# Fam210b (Protein FAM210B, mitochondrial), Mus musculus

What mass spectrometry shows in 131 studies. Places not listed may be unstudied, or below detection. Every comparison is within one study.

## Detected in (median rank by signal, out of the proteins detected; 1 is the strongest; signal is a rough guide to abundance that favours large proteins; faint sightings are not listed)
• kidney tubules  rank 1400 of 6600 (1 study)
• cortical GFP-negative cells  rank 1200 of 4700 (1 study)
• primary neurons  rank 2000 of 9200 (1 study)
• cortical neurons  rank 2000 of 6000 (3 studies, 1800 to 4800)
• reticulocytes  rank 1300 of 2000 (1 study)
• cardiomyocytes  rank 2400 of 5500 (1 study)
• liver  rank 2500 of 5700 (51 studies, middle half 2100 to 3100)
• gastric epithelial cells  rank 2200 of 4400 (1 study)
• brain endothelial cells  rank 2600 of 5800 (2 studies, 2400 to 2800)
• brown adipose tissue  rank 2800 of 6100 (3 studies, 2700 to 2900)
• hepatocytes  rank 3000 of 6600 (3 studies, 1100 to 3800)
• striatum  rank 3300 of 7800 (3 studies, 3200 to 5700)
• cerebellum  rank 3100 of 6500 (2 studies, 2900 to 3200)
• lens  rank 2200 of 3200 (1 study)
• pancreas  rank 3300 of 7400 (2 studies, 3100 to 3500)
• thalamus  rank 3700 of 8800 (1 study)
• kidney  rank 3400 of 6600 (7 studies, 2300 to 5200)
• spleen  rank 3800 of 7800 (4 studies, 3200 to 4200)
• colon epithelial cells  rank 3300 of 5800 (2 studies, 2100 to 4400)
• BV-2 cells  rank 3900 of 8100 (1 study)
• hippocampus  rank 3700 of 7000 (6 studies, 2400 to 4500)
• cultured hippocampal neurons  rank 3000 of 4400 (1 study)
• pancreatic islets  rank 4200 of 8500 (2 studies, 4000 to 4400)
• heart  rank 3400 of 5400 (2 studies, 3300 to 3400)
• cerebral cortex  rank 4000 of 7200 (3 studies, 3700 to 4500)
• J774A.1 cells  rank 3600 of 5900 (1 study)
• embryonic cerebral cortex  rank 3900 of 6200 (2 studies, 3600 to 4200)
• brain  rank 4300 of 7400 (9 studies, middle half 4000 to 4700)
• retina  rank 4400 of 7500 (2 studies, 4000 to 4700)
• MIN6 cells  rank 4700 of 8300 (1 study)
• kidney glomerulus  rank 4800 of 8800 (1 study)
• bone marrow  rank 4500 of 7600 (2 studies, 3800 to 5200)
• subcutaneous adipose tissue  rank 4900 of 8700 (1 study)
• testis  rank 4900 of 8600 (3 studies, 4600 to 6200)
• lung  rank 4900 of 8400 (3 studies, 3700 to 5500)
• visceral adipose tissue  rank 5000 of 8700 (1 study)
• stomach  rank 4600 of 7100 (1 study)
• intestinal epithelial cells  rank 4700 of 7300 (1 study)
• cortical astrocytes  rank 4500 of 6500 (1 study)
• hippocampal neurons  rank 5000 of 8000 (1 study)
• embryo head  rank 5000 of 7400 (1 study)
• small intestine  rank 4800 of 6900 (1 study)
• forebrain  rank 5100 of 7600 (1 study)
• microglia  rank 5500 of 8300 (2 studies, 4600 to 6400)
• glomeruli  rank 6400 of 9700 (1 study)
• colon  rank 6500 of 9400 (2 studies, 6100 to 7000)

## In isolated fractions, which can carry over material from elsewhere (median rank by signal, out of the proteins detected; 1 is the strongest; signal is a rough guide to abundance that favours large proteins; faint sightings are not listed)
• brain, mitochondria  rank 410 of 1900 (1 study)
• brain microvessels, microvascular fragments  rank 2400 of 9100 (1 study)

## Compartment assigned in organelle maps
• mitochondrion  liver

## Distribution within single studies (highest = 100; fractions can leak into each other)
• hippocampus 100, cerebellum 76, cerebral cortex 47
• liver 100, brain 41, kidney 30

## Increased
• LPS and IL-4 (24 h) vs naive — CD19+ B cells sorted from lymph nodes of adult C57BL/6 mice — 2.2× (n=3)
• Compound 27 Elovl1 inhibitor (7 days) vs vehicle — membrane fraction of bone marrow cells from INR leukemic mice co-cultured with bone marrow endothelial cells — 2.1× (n=3)
• CD3/CD28 activation for 24 h vs non-stimulated, empty vector — primary CD4+ T cells from mice transduced with an empty vector — 1.6× (n=4)
• CD3/CD28 activation for 48 h vs non-stimulated, empty vector — primary CD4+ T cells from mice transduced with an empty vector — 1.7× (n=4)
• Ssbp1 knockout vs control — ultrapure mitochondria isolated from hearts of 17-week-old mice — 2.3× (n=5)
• GLP-1RA vs vehicle — hypothalamus of male diet-induced obese C57BL/6J mice — 1.6× (n=5)
• Foxn1 overexpression vs GFP control, both in normoxia — cultured mouse keratinocytes co-cultured with dermal fibroblasts — 2.2×
• Foxn1 overexpression vs GFP control, both in hypoxia — cultured mouse keratinocytes co-cultured with dermal fibroblasts — 2.3×
• 4 weeks vs 1 week of age — kidney of C57BL/6J mice — 1.6× (n=10)
• Slc6a6 (TauT) knockout vs wild type — Lin-negative leukemia stem cells sorted from spleens of leukemic mice — 1.7× (n=5)
• NPLC0393 vs no NPLC0393, both with CCl4 — liver of male C57BL/6 mice — 1.4× (n=3)
• IMT vs vehicle, both on a chow diet — liver tissue of adult male C57BL/6N mice on a chow diet — 1.8× (n=3)
• IMT vs vehicle, both on a high-fat diet — liver tissue of adult male C57BL/6N mice on a high-fat diet — 2.2× (n=3)
• IMT vs vehicle, both on a chow diet — ultrapure mitochondria isolated from liver of adult male C57BL/6N mice on a chow diet — 1.6× (n=3)
• IMT vs vehicle, both on a high-fat diet — ultrapure mitochondria isolated from liver of adult male C57BL/6N mice on a high-fat diet — 1.8× (n=3)
• treadmill exercise training vs sedentary, both on a high-fat diet — liver of mice — 1.6× (n=8)
• 32 °C vs 37 °C, both in 350 mOsm/l medium — quiescent primary lung fibroblasts from mice, grown to confluence in culture — 1.6× (n=2)
• cold (5 °C) vs thermoneutral (30 °C), 3 weeks — subcutaneous white adipose tissue of male C57BL/6J mice — 2× (n=5)

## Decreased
• GATA-2 -77 enhancer mutant vs wild type — FACS-sorted blood progenitor cells from mice — 2.5× (n=3)
• adenine-induced chronic kidney disease vs control diet, both vehicle-treated — tibial bone marrow of adult male C57BL/6JCrl mice — 1.7× (n=5)
• CD3/CD28 stimulation for 48 h vs not stimulated, Foxk1 knockout — CD8+ T cells from wild-type mice — 2.1× (n=4)
• wild-type C. rodentium-attached cells (6 dpi) vs uninfected — EpCAM+ colonic epithelial cells sorted from distal colon of C57BL/6 mice — 1.5× (n=3)
• CCl4 vs olive oil control — liver of male C57BL/6 mice — 1.4× (n=3)
• high-fat diet vs normal chow diet — liver of mice — 1.7× (n=8)
• 4 weeks vs 1 week of age — spleen of C57BL/6J mice — 1.8× (n=10)
• 8 weeks vs 4 weeks of age — spleen of C57BL/6J mice — 2× (n=10)

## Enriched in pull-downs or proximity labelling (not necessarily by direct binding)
• PSD95 intrabody-TurboID vs control TurboID, wild-type mice, 1 month — biotinylated proteins captured from hippocampal CA1 pyramidal neurons of mice — 3.2× (n=4)
• PSD95 intrabody-TurboID vs control TurboID, AppNL-G-F mice, 1 month — biotinylated proteins captured from hippocampal CA1 pyramidal neurons of mice — 2.7× (n=4)
• PSD95 intrabody-TurboID vs control TurboID, AppNL-G-F mice, 6 months — biotinylated proteins captured from hippocampal CA1 pyramidal neurons of mice — 2.4× (n=4)
• PSD95 intrabody-TurboID vs control TurboID — biotinylated proteins captured from hippocampal CA1 pyramidal neurons of mice — 2.4× (n=4)

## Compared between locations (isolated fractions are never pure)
• brain capillary fraction vs whole brain lysate — Mus musculus — 1.8× higher (n=4)
• kidney vs brain — Mus musculus — 1.4× lower (n=2)
• liver vs brain — Mus musculus — 2.4× higher (n=2)